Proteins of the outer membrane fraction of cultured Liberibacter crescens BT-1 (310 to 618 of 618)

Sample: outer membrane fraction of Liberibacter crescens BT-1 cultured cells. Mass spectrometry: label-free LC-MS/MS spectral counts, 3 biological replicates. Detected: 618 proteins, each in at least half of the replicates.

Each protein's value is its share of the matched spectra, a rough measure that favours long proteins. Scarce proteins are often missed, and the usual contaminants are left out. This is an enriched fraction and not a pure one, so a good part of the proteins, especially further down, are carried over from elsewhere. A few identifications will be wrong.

16 kDa heat shock protein A (AGA65178.1): 0.05%; geranylgeranyl pyrophosphate synthetase (AGA64062.1): 0.05%; Glutamate Aspartate transport system permease protein GltK (AGA64877.1): 0.05%; Dihydrolipoamide dehydrogenase of pyruvate dehydrogenase complex (AGA65096.1): 0.05%; Multimodular transpeptidase-transglycosylase (AGA65194.1): 0.05%; Heat-inducible transcription repressor HrcA (AGA65189.1): 0.049%; sigma 54 dependent transcriptional activator (AGA64576.1): 0.049%; Phenylalanyl-tRNA synthetase alpha chain (AGA65056.1): 0.049%; serine protease DO-like protein (AGA64315.1): 0.048%; putative oxidoreductase protein (AGA64305.1): 0.048%.
hypothetical protein B488_05180 (AGA64510.1): 0.048%; ATP-dependent Clp protease proteolytic subunit (AGA64908.1): 0.048%; UDP-N-acetylglucosamine 1-carboxyvinyltransferase (AGA64985.1): 0.048%; Malonyl CoA-acyl carrier protein transacylase (AGA65005.1): 0.048%; Aspartyl-tRNA synthetase (AGA64163.1): 0.048%; Ribonucleotide reductase of class Ia (aerobic), beta subunit (AGA64350.1): 0.048%; Phosphate ABC transporter, periplasmic phosphate-binding protein PstS (AGA65256.1): 0.048%; Valyl-tRNA synthetase (AGA64960.1): 0.048%; Methionyl-tRNA formyltransferase (AGA65323.1): 0.047%; Aspartate aminotransferase (AGA64433.1): 0.047%.
SSU ribosomal protein S18p (AGA64313.1): 0.047%; Threonyl-tRNA synthetase (AGA64638.1): 0.047%; Aminopeptidase S (Leu, Val, Phe, Tyr preference) (AGA64016.1): 0.046%; Peptide chain release factor 1 (AGA64272.1): 0.046%; Apolipoprotein N-acyltransferase / Copper homeostasis protein CutE (AGA64153.1): 0.046%; Potassium efflux system KefA protein / Small-conductance mechanosensitive channel (AGA65176.1): 0.046%; Protein-L-isoaspartate O-methyltransferase (AGA64962.1): 0.046%; Heat shock protein GrpE (AGA65251.1): 0.046%; Phosphoribosylformylglycinamidine synthase, glutamine amidotransferase subunit (AGA64525.1): 0.046%; hypothetical protein B488_00510 (AGA64044.1): 0.045%.
GTP-binding and nucleic acid-binding protein YchF (AGA64612.1): 0.045%; Aspartate aminotransferase (AGA65147.1): 0.045%; Thiazole biosynthesis protein ThiG (AGA64096.1): 0.045%; Glucose-6-phosphate isomerase (AGA65270.1): 0.045%; hypothetical protein B488_00580 (AGA64051.1): 0.044%; Phosphate:acyl-ACP acyltransferase PlsX (AGA64356.1): 0.044%; tetratricopeptide repeat protein (WP_041770519.1): 0.044%; Alcohol dehydrogenase (AGA64964.1): 0.044%; hypothetical protein B488_10470 (AGA65039.1): 0.044%; 1-acyl-sn-glycerol-3-phosphate acyltransferase (AGA65114.1): 0.043%.
Periplasmic chorismate mutase I precursor (AGA64009.1): 0.043%; Large-conductance mechanosensitive channel (AGA65237.1): 0.042%; Folate-dependent protein, Fe/S cluster synthesis/repair in oxidative stress (AGA65132.1): 0.042%; Glutamate Aspartate periplasmic binding protein precursor GltI (AGA64875.1): 0.042%; NADH-ubiquinone oxidoreductase chain B (AGA64251.1): 0.042%; hypothetical protein B488_07820 (AGA64774.1): 0.042%; Phosphate transport ATP-binding protein PstB (AGA65253.1): 0.042%; amino acid ABC transporter, periplasmic amino acid-binding protein (AGA64605.1): 0.042%; Dihydroorotate dehydrogenase (AGA64141.1): 0.042%; Nucleoside-diphosphate-sugar epimerase (AGA65139.1): 0.041%.
Transcription termination protein NusB (AGA65076.1): 0.041%; D-alanine--D-alanine ligase (AGA64586.1): 0.041%; Outer membrane lipoprotein omp10 precursor (AGA64573.1): 0.041%; DNA ligase (AGA64593.1): 0.041%; Seryl-tRNA synthetase (AGA65103.1): 0.041%; hypothetical protein B488_03600 (AGA64353.1): 0.041%; hypothetical protein B488_00100 (AGA64003.1): 0.041%; ABC transporter, ATP-binding protein (AGA64609.1): 0.04%; UDP-N-acetylmuramoylalanyl-D-glutamate--2,6-diaminopimelate ligase (AGA64708.1): 0.04%; Carbamoyl-phosphate synthase small chain (AGA64160.1): 0.04%.
Xaa-Pro aminopeptidase (AGA65157.1): 0.04%; Orotate phosphoribosyltransferase (AGA64642.1): 0.04%; UDP-N-acetylmuramate--alanine ligase (AGA64702.1): 0.04%; Cell division protein FtsK (AGA64004.1): 0.04%; putative ATP synthase subunit B' transmembrane protein (AGA64725.1): 0.04%; hypothetical protein B488_01960 (AGA64189.1): 0.039%; hypothetical protein B488_12430 (AGA65235.1): 0.039%; Tryptophanyl-tRNA synthetase (AGA64014.1): 0.039%; Survival protein SurA precursor (Peptidyl-prolyl cis-trans isomerase SurA) (AGA64233.1): 0.039%; Pyrroline-5-carboxylate reductase (AGA65236.1): 0.038%.
Aspartokinase (AGA64270.1): 0.038%; CarD-like transcriptional regulator (AGA64165.1): 0.038%; Peptidoglycan N-acetylglucosamine deacetylase (AGA65220.1): 0.038%; CDP-diacylglycerol--glycerol-3-phosphate 3-phosphatidyltransferase (AGA65145.1): 0.037%; Signal peptidase I (AGA64683.1): 0.037%; MotA/TolQ/ExbB proton channel family protein (AGA64850.1): 0.037%; Adenylosuccinate lyase (AGA64528.1): 0.037%; Phosphopantothenoylcysteine decarboxylase / Phosphopantothenoylcysteine synthetase (AGA65179.1): 0.037%; ATP-binding protein of ABC transporter (AGA64834.1): 0.037%; Beta-ketoadipate enol-lactone hydrolase (AGA64584.1): 0.037%.
Glucosamine--fructose-6-phosphate aminotransferase (isomerizing) (AGA64679.1): 0.037%; Type I restriction-modification system, restriction subunit R (AGA64697.1): 0.036%; ATP-dependent Clp protease adaptor protein ClpS (AGA64870.1): 0.036%; 2,3,4,5-tetrahydropyridine-2,6-dicarboxylate N-succinyltransferase (AGA64031.1): 0.036%; Phosphoserine phosphatase (AGA64630.1): 0.036%; Cysteine synthase (AGA64582.1): 0.036%; Deoxycytidine triphosphate deaminase (AGA65310.1): 0.036%; hypothetical protein B488_12110 (AGA65203.1): 0.036%; Multimodular transpeptidase-transglycosylase (AGA64066.1): 0.036%; TldE/PmbA protein (AGA64222.1): 0.036%.
D-alanyl-D-alanine carboxypeptidase (AGA64134.1): 0.036%; Lysophospholipase / Monoglyceride lipase (AGA64558.1): 0.036%; Leucyl-tRNA synthetase (AGA64000.1): 0.035%; ABC-type transport system (AGA64821.1): 0.035%; Nitrogen regulation protein ntrY (AGA64283.1): 0.035%; Flagellar P-ring protein FlgI (AGA64196.1): 0.034%; Cell division protein FtsK (AGA65158.1): 0.034%; Phosphoribosylaminoimidazole-succinocarboxamide synthase (AGA64977.1): 0.034%; putative glycosyl transferase (AGA64670.1): 0.034%; hypothetical protein B488_00080 (AGA64001.1): 0.034%.
Acyl-(acyl-carrier-protein)--UDP-N- acetylglucosamine O-acyltransferase (AGA64043.1): 0.034%; putative hemagglutinin protein (AGA64094.1): 0.033%; Two-component cell cycle transcriptional regulator ctrA, winged helix family (AGA65024.1): 0.033%; metallo-beta-lactamase family protein (AGA64972.1): 0.033%; Acyl carrier protein (AGA65003.1): 0.032%; 4-hydroxybenzoate polyprenyltransferase (AGA64811.1): 0.032%; hypothetical protein B488_08320 (AGA64824.1): 0.032%; YrdC/Sua5 family protein (AGA64054.1): 0.032%; GMP synthase (glutamine-hydrolyzing) (AGA64168.1): 0.031%; Scaffold protein for (4Fe-4S) cluster assembly ApbC, MRP-like protein (AGA64976.1): 0.031%.
Kup system potassium uptake protein (AGA64975.1): 0.031%; NADH-ubiquinone oxidoreductase chain L (AGA64261.1): 0.031%; Topoisomerase IV subunit B (AGA64452.1): 0.031%; 3-deoxy-D-manno-octulosonic-acid transferase (AGA64226.1): 0.031%; putative polysaccharide deacetylase (AGA64332.1): 0.031%; NADH-ubiquinone oxidoreductase chain E (AGA64254.1): 0.031%; putative biopolymer transport protein (AGA64340.1): 0.031%; putative two-component response regulator transcriptional regulatory protein (AGA65025.1): 0.031%; UDP-N-acetylmuramoylalanyl-D-glutamyl-2,6- diaminopimelate--D-alanyl-D-alanine ligase (AGA64707.1): 0.03%; Beta-(1--_2)glucan export ATP-binding/permease protein NdvA (AGA64121.1): 0.03%.
UTP--glucose-1-phosphate uridylyltransferase (AGA64209.1): 0.03%; Excinuclease ABC subunit A (AGA64374.1): 0.029%; 2-octaprenyl-6-methoxyphenyl hydroxylase (AGA64552.1): 0.029%; putative mechanosensitive channel protein (AGA65175.1): 0.029%; Sensory box/GGDEF domain/EAL domain protein (AGA64083.1): 0.029%; Nucleoside diphosphate kinase (AGA64239.1): 0.029%; Alpha/beta hydrolase (AGA64868.1): 0.028%; Shikimate 5-dehydrogenase I alpha (AGA65366.1): 0.028%; LSU ribosomal protein L29p (L35e) (AGA64410.1): 0.028%; Acetylglutamate kinase (AGA65315.1): 0.028%.
putative carboxynorspermidine decarboxylase (AGA65288.1): 0.028%; UDP-3-O-(3-hydroxymyristoyl) glucosamine N-acyltransferase (AGA64041.1): 0.028%; Prephenate dehydratase (AGA64047.1): 0.027%; 3-oxoacyl-(acyl-carrier-protein) synthase, KASII (AGA64965.1): 0.027%; glycosyl transferase, family 25 (AGA64599.1): 0.027%; Cystathionine gamma-synthase (AGA64056.1): 0.027%; Large heme utilization/adhesion protein (AGA64561.1): 0.027%; Cysteinyl-tRNA synthetase (AGA64304.1): 0.026%; LSU ribosomal protein L31p (AGA64441.1): 0.026%; UDP-3-O-(3-hydroxymyristoyl) N-acetylglucosamine deacetylase (AGA64590.1): 0.026%.
Phosphoribosylformylglycinamidine synthase, synthetase subunit (AGA64523.1): 0.026%; Sensor histidine kinase ChvG (AGA65349.1): 0.026%; DNA primase (AGA64567.1): 0.026%; Gamma-glutamyl phosphate reductase (AGA65201.1): 0.025%; Ornithine carbamoyltransferase (AGA64142.1): 0.025%; putative ATP synthase delta chain (AGA65172.1): 0.025%; Exodeoxyribonuclease VII large subunit (AGA64017.1): 0.025%; TPR repeat containing exported protein (AGA64344.1): 0.025%; NADH-ubiquinone oxidoreductase chain D (AGA64253.1): 0.025%; Organic hydroperoxide resistance protein (AGA65321.1): 0.025%.
ATP synthase protein, subunit B (AGA64724.1): 0.025%; 3-methyl-2-oxobutanoate hydroxymethyltransferase (AGA64390.1): 0.025%; Sun protein (AGA65191.1): 0.024%; hypothetical protein B488_09690 (AGA64961.1): 0.024%; hypothetical protein B488_07930 (AGA64785.1): 0.024%; ATP synthase epsilon chain (AGA65168.1): 0.024%; putative L-lysine 2,3-aminomutase (AGA64606.1): 0.024%; transcription regulator protein (AGA64029.1): 0.024%; Peptidase, M23/M37 family (AGA64276.1): 0.024%; Iron-sulfur cluster assembly protein SufB (AGA64866.1): 0.023%.
Phosphoribosylaminoimidazole carboxylase ATPase subunit (AGA64856.1): 0.023%; hypothetical protein B488_01470 (AGA64140.1): 0.023%; AGA64486.1: 0.023%; Putative deoxyribonuclease YcfH (AGA64791.1): 0.023%; Undecaprenyl-PP-MurNAc-pentapeptide-UDPGlcNAc GlcNAc transferase (AGA64703.1): 0.023%; DipZ protein (AGA65217.1): 0.023%; putative portal protein (AGA64775.1): 0.023%; SSU ribosomal protein S20p (AGA65183.1): 0.023%; Ribosomal large subunit pseudouridine synthase B (AGA64220.1): 0.023%; tRNA uridine 5-carboxymethylaminomethyl modification enzyme GidA (AGA63994.1): 0.022%.
Lipid A biosynthesis lauroyl acyltransferase (AGA64963.1): 0.022%; Prolipoprotein diacylglyceryl transferase (AGA65234.1): 0.022%; Septum formation protein Maf (AGA64081.1): 0.022%; secretion protein HlyD family protein (AGA65205.1): 0.022%; NADH-ubiquinone oxidoreductase chain F (AGA64255.1): 0.022%; 17 kDa surface antigen precursor (AGA65242.1): 0.022%; GTP-binding protein Era (AGA64681.1): 0.022%; UDP-N-acetylmuramoylalanine--D-glutamate ligase (AGA64705.1): 0.022%; Phosphate transport system permease protein PstA (AGA65254.1): 0.022%; ATP-dependent DNA helicase UvrD/PcrA (AGA64649.1): 0.021%.
3-oxoacyl-(acyl-carrier-protein) synthase, KASIII (AGA64357.1): 0.021%; Integration host factor alpha subunit (AGA64358.1): 0.021%; Multicopper oxidase (AGA64162.1): 0.021%; hypothetical protein B488_06600 (AGA64652.1): 0.021%; Glutathione synthetase (AGA64170.1): 0.021%; TldD protein (AGA64213.1): 0.02%; Cyclohexadienyl dehydrogenase (AGA65116.1): 0.02%; Excinuclease ABC subunit C (AGA65144.1): 0.02%; Nucleoside 5-triphosphatase RdgB (dHAPTP, dITP, XTP-specific) (AGA65187.1): 0.02%; DNA mismatch repair protein MutS (AGA65305.1): 0.02%.
Imidazole glycerol phosphate synthase amidotransferase subunit (AGA65342.1): 0.02%; Dethiobiotin synthetase (AGA65318.1): 0.02%; Translation initiation factor 3 (AGA65059.1): 0.02%; ribose-5-phosphate isomerase RpiA (WP_041770684.1): 0.02%; putative sensor protein (AGA65353.1): 0.02%; ImmA/IrrE family metallo-endopeptidase (WP_041770626.1): 0.02%; putative acetyltransferase protein (AGA64830.1): 0.02%; DNA-directed RNA polymerase omega subunit (AGA64686.1): 0.02%; hypothetical protein B488_01510 (AGA64144.1): 0.02%; Histidinol dehydrogenase (AGA64984.1): 0.02%.
6-phosphogluconolactonase (AGA64384.1): 0.019%; N-acetylglucosamine-1-phosphate uridyltransferase / Glucosamine-1-phosphate N-acetyltransferase (AGA64680.1): 0.019%; Electron transfer flavoprotein, alpha subunit (AGA64205.1): 0.019%; DNA repair protein RecN (AGA64592.1): 0.019%; 5-amino-6-(5-phosphoribosylamino)uracil reductase (AGA65079.1): 0.019%; Septum formation protein Maf (AGA65367.1): 0.019%; putative protein secretion protein, HlyD family (AGA64978.1): 0.019%; hypothetical protein B488_10310 (AGA65023.1): 0.019%; Biotin carboxyl carrier protein of acetyl-CoA carboxylase (AGA64902.1): 0.018%; Adenylosuccinate synthetase (AGA65167.1): 0.018%.
DNA polymerase III alpha subunit (AGA64566.1): 0.018%; 5-Enolpyruvylshikimate-3-phosphate synthase (AGA64103.1): 0.018%; Methylenetetrahydrofolate dehydrogenase (NADP+) / Methenyltetrahydrofolate cyclohydrolase (AGA64383.1): 0.018%; 4-hydroxythreonine-4-phosphate dehydrogenase (AGA64232.1): 0.018%; Glutaminase (AGA64519.1): 0.018%; Heparinase II/III-like protein (AGA65225.1): 0.018%; Isopentenyl-diphosphate delta-isomerase, FMN-dependent (AGA64715.1): 0.018%; Electron transfer flavoprotein, beta subunit (AGA64206.1): 0.018%; Flagellar hook protein FlgE (AGA64938.1): 0.017%; NADH-ubiquinone oxidoreductase chain M (AGA64262.1): 0.017%.
Niacin transporter NiaP (AGA64829.1): 0.017%; Diaminopimelate decarboxylase (AGA64202.1): 0.017%; hypothetical protein B488_06540 (AGA64646.1): 0.017%; ATP synthase C chain (AGA64726.1): 0.017%; Radical SAM family enzyme (AGA65186.1): 0.017%; twin-arginine translocation system protein, TatB (AGA65101.1): 0.017%; LSU ribosomal protein L7/L12 (P1/P2) (AGA64837.1): 0.017%; ABC-type multidrug transport system, ATPase and permease components (AGA64442.1): 0.017%; hypothetical protein B488_09620 (AGA64954.1): 0.017%; hypothetical protein B488_04920 (AGA64484.1): 0.017%.
Hydroxymethylglutaryl-CoA reductase (AGA64714.1): 0.016%; Hydrolase, haloacid dehalogenase-like family (AGA64227.1): 0.016%; Flagellar motor rotation protein MotB (AGA64849.1): 0.016%; hypothetical protein B488_10180 (AGA65010.1): 0.016%; Chromosome (plasmid) partitioning protein ParA / Sporulation initiation inhibitor protein Soj (AGA63996.1): 0.016%; hypothetical protein B488_03100 (AGA64303.1): 0.016%; hypothetical protein B488_08200 (AGA64812.1): 0.015%; Pantoate--beta-alanine ligase (AGA64391.1): 0.015%; Phosphomethylpyrimidine kinase (AGA64078.1): 0.015%; Metal-dependent hydrolases of the beta-lactamase superfamily I (AGA64790.1): 0.015%.
Deoxyguanosinetriphosphate triphosphohydrolase (AGA64956.1): 0.015%; GTP-binding protein Obg (AGA65199.1): 0.015%; Rare lipoprotein A precursor (AGA64625.1): 0.015%; Cobalt-zinc-cadmium resistance protein (AGA65074.1): 0.015%; hypothetical protein B488_01740 (AGA64167.1): 0.015%; Retrovirus-related POL polyprotein (AGA64349.1): 0.015%; Metallo-beta-lactamase family protein, RNA-specific (AGA64265.1): 0.015%; Translation initiation factor 1 (AGA64080.1): 0.015%; DNA recombination protein RmuC (AGA65325.1): 0.015%; Biotin synthesis protein bioZ (AGA65320.1): 0.015%.
hypothetical protein (WP_051012129.1): 0.015%; Aspartate carbamoyltransferase (AGA64947.1): 0.015%; Salicylate hydroxylase (AGA64874.1): 0.015%; Phosphoribosylamine--glycine ligase (AGA64810.1): 0.015%; 2-Keto-3-deoxy-D-manno-octulosonate-8-phosphate synthase (AGA65090.1): 0.014%; N-succinyl-L,L-diaminopimelate desuccinylase (AGA64030.1): 0.014%; hypothetical protein B488_10760 (AGA65068.1): 0.014%; dTDP-4-dehydrorhamnose reductase (AGA64990.1): 0.014%; Ketol-acid reductoisomerase (AGA64129.1): 0.014%; putative signal peptide protein (AGA64279.1): 0.014%.
Secreted protease B precursor ProB (AGA64366.1): 0.014%; GAF domain-containing protein (AGA65043.1): 0.014%; Transcription elongation factor GreA (AGA64123.1): 0.014%; Arabinose 5-phosphate isomerase (AGA64569.1): 0.014%; Undecaprenyl-diphosphatase (AGA65137.1): 0.014%; 5-aminolevulinate synthase (AGA65156.1): 0.014%; hypothetical protein B488_11300 (AGA65122.1): 0.013%; NADH-ubiquinone oxidoreductase chain C (AGA64252.1): 0.013%; hypothetical protein B488_11720 (AGA65164.1): 0.013%; Soluble lytic murein transglycosylase precursor (AGA64539.1): 0.013%.
hypothetical protein B488_00280 (AGA64021.1): 0.013%; Uridylate kinase (AGA64035.1): 0.013%; type I secretion system ATPase (AGA64365.1): 0.013%; Phage terminase large subunit (AGA64497.1): 0.013%; hypothetical protein B488_05160 (AGA64508.1): 0.013%; hypothetical protein B488_05280 (AGA64520.1): 0.013%; Cell division protein FtsA (AGA64588.1): 0.013%; Transposase (AGA64698.1): 0.013%; Cell division transporter, ATP-binding protein FtsE (AGA65111.1): 0.013%; Glycyl-tRNA synthetase alpha chain (AGA64059.1): 0.012%.
rRNA small subunit methyltransferase I (AGA64086.1): 0.012%; Glutamate Aspartate transport system permease protein GltJ (AGA64876.1): 0.012%; L-proline glycine betaine binding ABC transporter protein ProX (AGA65071.1): 0.012%; SAM-dependent methyltransferase 2 (AGA65118.1): 0.012%; 3-isopropylmalate dehydrogenase (AGA64660.1): 0.012%; Excinuclease ABC subunit B (AGA64817.1): 0.012%; Glutamate N-acetyltransferase / N-acetylglutamate synthase (AGA64324.1): 0.011%; Glucose-1-phosphate thymidylyltransferase (AGA64989.1): 0.011%; NADPH-dependent 7-cyano-7-deazaguanine reductase (AGA65075.1): 0.011%; hypothetical protein B488_07740 (AGA64766.1): 0.011%.
Cyclic beta-1,2-glucan modification transmembrane protein (AGA64637.1): 0.011%; Dihydrodipicolinate reductase (AGA64689.1): 0.011%; tRNA nucleotidyltransferase (AGA64699.1): 0.011%; Ribonuclease P protein component (AGA65312.1): 0.011%; Nicotinamidase (AGA64700.1): 0.011%; hypothetical protein B488_05710 (AGA64563.1): 0.011%; Phosphoglycerate kinase (AGA65209.1): 0.011%; DNA polymerase III delta prime subunit (AGA64794.1): 0.011%; hypothetical protein B488_07760 (AGA64768.1): 0.011%; 8-amino-7-oxononanoate synthase (AGA65317.1): 0.011%.
Glutamate 5-kinase (AGA65200.1): 0.011%; Indoleacetamide hydrolase (AGA64394.1): 0.011%; Recombination protein RecR (AGA64052.1): 0.011%; Nicotinate phosphoribosyltransferase (AGA64106.1): 0.011%; Glutamate racemase (AGA64517.1): 0.011%; chemotaxis MotD protein (AGA64941.1): 0.011%; hypothetical protein B488_05730 (AGA64565.1): 0.011%; Cell division protein FtsQ (AGA64587.1): 0.011%; Diphosphomevalonate decarboxylase (AGA64718.1): 0.011%.